Title: Os04g0614000 – 2,4-dienoyl-CoA reductase [(3E)-enoyl-CoA-producing], Oryza sativa

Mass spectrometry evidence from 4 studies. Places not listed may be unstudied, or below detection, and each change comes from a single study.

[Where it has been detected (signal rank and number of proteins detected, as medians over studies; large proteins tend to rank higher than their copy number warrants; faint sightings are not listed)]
  leaf: #1700 of 7500 (3 studies, 1500 to 2600)
  shoot: #2100 of 4300 (1 study)
  shoot (Oryza sativa with Rhizoctonia solani): #2500 of 4300 (1 study)
  seed: #3800 of 6000 (1 study)

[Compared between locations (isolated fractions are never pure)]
  seed vs leaf, in Oryza sativa: 2-fold lower (n=3)